## UPF0547 protein C16orf87 homolog (Q9CR55), Mus musculus

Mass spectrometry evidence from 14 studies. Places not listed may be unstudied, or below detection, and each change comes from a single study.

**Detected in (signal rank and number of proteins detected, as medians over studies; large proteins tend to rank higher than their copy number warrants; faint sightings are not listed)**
- glomerulus [no. 2700 of 6300 (1 study)]
- CGR8 cells [no. 3800 of 6000 (1 study)]
- T cells [no. 4300 of 7400 (1 study)]
- CD8+ T cells [no. 4700 of 7900 (1 study)]
- embryonic fibroblasts [no. 4500 of 7300 (2 studies, 4300 to 4700)]
- pluripotent stem cells [no. 4400 of 7000 (1 study)]
- spinal cord stem cell cultures [no. 4900 of 7700 (1 study)]
- lymph node T cells [no. 4700 of 7000 (1 study)]

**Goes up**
- Acly shRNA knockdown vs control, in mouse C3H10T1/2 cells: 1.5x (n=3)
- GCN2iB vs DMSO, in normal arginine medium, in mouse MBEC4 brain microvascular endothelial cells: 1.6x (n=3)
- Tmed6 knockdown vs control, in mouse MIN6 pancreatic beta-cells: 1.8x (n=4)

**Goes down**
- day 3 vs day 0 of reprogramming, wild-type, in mouse embryonic fibroblasts and early iPSC colonies during reprogramming with Yamanaka factors: 1.9x (n=3)
- day 3 vs day 0 of reprogramming, CYLD-deficient, in mouse embryonic fibroblasts and early iPSC colonies during reprogramming with Yamanaka factors: 1.8x (n=3)
- Ctu1 knockout vs control, both with 50 nM rapamycin, in mouse EPP2 pancreatic cancer cells with doxycycline-induced Cas9: 1.5x (n=5)
- high-fat diet with ethanol in drinking water vs untreated, in peptidisc membrane protein library from liver of mice: 2.2x (n=3)